**Rattus norvegicus Ccdc22 – Coiled-coil domain-containing protein 22**

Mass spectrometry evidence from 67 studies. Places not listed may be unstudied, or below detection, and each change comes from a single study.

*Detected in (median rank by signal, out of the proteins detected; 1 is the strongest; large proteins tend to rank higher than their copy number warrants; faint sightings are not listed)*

- NR8383 macrophages | #240 of 1300 (1 study)
- spinal cord | #830 of 6200 (3 studies, 370 to 1400)
- NR8383 cells | #890 of 3700 (2 studies, 230 to 1600)
- C6 cells | #560 of 1300 (1 study)
- neurointermediate lobe of pituitary | #1400 of 7400 (2 studies, 1300 to 1400)
- cerebellar white matter | #1300 of 4900 (1 study)
- cerebellum molecular layer | #1400 of 5100 (1 study)
- primitive heart tube | #1800 of 7100 (1 study)
- kidney | #1500 of 5100 (5 studies, 1500 to 2600)
- right atrium | #1700 of 5700 (1 study)
- heart primordium | #1900 of 7200 (1 study)
- left ventricle | #1700 of 5400 (1 study)
- PC12 cells | #1400 of 3600 (3 studies, 570 to 2000)
- left atrium | #1800 of 5600 (1 study)
- bone marrow mesenchymal stromal cells | #2100 of 7300 (1 study)
- prostate | #1600 of 3900 (1 study)
- liver | #1500 of 3500 (10 studies, middle half 1300 to 1600)
- spleen | #1300 of 2600 (1 study)
- astrocytes | #1600 of 3700 (1 study)
- right ventricle | #2000 of 5300 (1 study)
- cardiomyocytes | #1900 of 4000 (3 studies, 1500 to 1900)
- kidney tubules | #2300 of 5900 (1 study)
- frontal cortex | #2200 of 5800 (2 studies, 1900 to 2600)
- cultured neuronal cells | #2400 of 6300 (1 study)
- cortical neurons | #2100 of 4700 (1 study)
- lateral septum | #1900 of 3800 (1 study)
- hippocampus | #2200 of 5200 (6 studies, 1500 to 3400)
- heart | #2300 of 5500 (4 studies, 1200 to 2800)
- oligodendrocyte precursor cells | #1800 of 3400 (1 study)
- cardiac fibroblasts | #1700 of 2800 (1 study)
- INS-1 832/13 cells | #1800 of 3200 (1 study)
- nucleus accumbens | #2500 of 5900 (2 studies, 2400 to 2600)
- submandibular gland | #2200 of 4700 (1 study)
- lung | #2300 of 5100 (3 studies, 1500 to 3000)
- glomerulus | #2600 of 6200 (1 study)
- trigeminal ganglion | #2300 of 4800 (1 study)
- brain | #1900 of 3300 (6 studies, 1600 to 2700)
- medial amygdala | #2300 of 4500 (1 study)
- INS-1E cells | #3600 of 10000 (1 study)
- heart left ventricle | #2100 of 3600 (2 studies, 1900 to 2400)
- thymus | #2200 of 3800 (1 study)
- INS-1 cells | #2600 of 5000 (1 study)
- atrial cardiomyocytes | #2400 of 4400 (1 study)
- cerebral cortex | #2600 of 3900 (1 study)
- spermatocytes | #2700 of 4300 (1 study)
- Sertoli cells | #2800 of 4400 (1 study)
- spermatids | #2900 of 4200 (1 study)
- testis | #3900 of 5600 (1 study)

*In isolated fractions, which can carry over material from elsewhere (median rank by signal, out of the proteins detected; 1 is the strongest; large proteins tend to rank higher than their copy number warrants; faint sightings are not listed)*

- brain, synaptic vesicles | #890 of 3200 (1 study)
- L6 myoblasts, membranes | #1300 of 6200 (1 study)
- INS-1E cells, membranes | #1800 of 9300 (1 study)

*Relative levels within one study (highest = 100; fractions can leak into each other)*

- kidney 100, lung 85, skeletal muscle 49, testis 38
- fractions of INS-1E cells: membranes 100, whole 42, nucleus 14, cytoplasm 13

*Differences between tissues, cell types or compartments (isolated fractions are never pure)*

- cytoplasm vs total lysate — Rattus norvegicus INS-1E cells — 4.1× lower (n=3)
- membrane fraction vs total lysate — Rattus norvegicus INS-1E cells — 2× higher (n=3)
- nucleus vs total lysate — Rattus norvegicus INS-1E cells — 3.1× lower (n=3)
- leg muscle vs kidney — Rattus norvegicus — 1.8× lower (n=4)
- testis vs kidney — Rattus norvegicus — 2.5× lower (n=4)